## Ttc19 Tetratricopeptide repeat protein 19, mitochondrial, Rattus norvegicus

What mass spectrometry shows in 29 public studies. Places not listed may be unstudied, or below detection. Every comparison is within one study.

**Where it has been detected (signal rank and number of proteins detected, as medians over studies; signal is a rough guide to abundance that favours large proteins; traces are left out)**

  kidney tubules — #1900 of 5900 (1 study)
  lateral septum — #1600 of 3800 (1 study)
  heart left ventricle — #1600 of 3400 (3 studies, 1200 to 2400)
  left ventricle — #2000 of 5400 (1 study)
  medial prefrontal cortex — #1900 of 4500 (1 study)
  nucleus accumbens — #2300 of 5900 (2 studies, 1900 to 2600)
  right ventricle — #2300 of 5300 (1 study)
  spermatocytes — #2200 of 4300 (1 study)
  spermatids — #2100 of 4200 (1 study)
  glomerulus — #2800 of 6200 (1 study)
  heart — #2800 of 5500 (4 studies, 2300 to 3900)
  brain — #2900 of 5500 (2 studies, 1900 to 4000)
  cerebral cortex — #2500 of 3900 (1 study)
  spinal cord — #3100 of 5700 (4 studies, 1900 to 4500)
  atrial cardiomyocytes — #2800 of 4400 (1 study)
  kidney — #3700 of 7600 (2 studies, 3000 to 4400)
  hippocampus — #3200 of 5600 (5 studies, 2000 to 3500)
  left atrium — #3300 of 5600 (1 study)
  right atrium — #3400 of 5700 (1 study)
  neurointermediate lobe of pituitary — #4300 of 7400 (2 studies, 4200 to 4500)
  frontal cortex — #4600 of 6700 (1 study)
  INS-1E cells — #5900 of 10000 (1 study)

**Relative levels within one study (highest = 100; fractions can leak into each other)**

  left ventricle 100, right ventricle 67, right atrium 33, left atrium 29
  fractions of INS-1E cells: nucleus 100, membranes 56, whole 34

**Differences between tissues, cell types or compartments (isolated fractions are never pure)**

  nucleus vs total lysate [Rattus norvegicus INS-1E cells]: 2.7x higher (n=3)
  tubules vs glomeruli, after ex vivo perifusion [Rattus norvegicus]: 2.2x higher (n=3)
  left atrium vs left ventricle [heart tissue of rats]: 3.3x lower (n=3)
  right atrium vs right ventricle [heart tissue of rats]: 2x lower (n=3)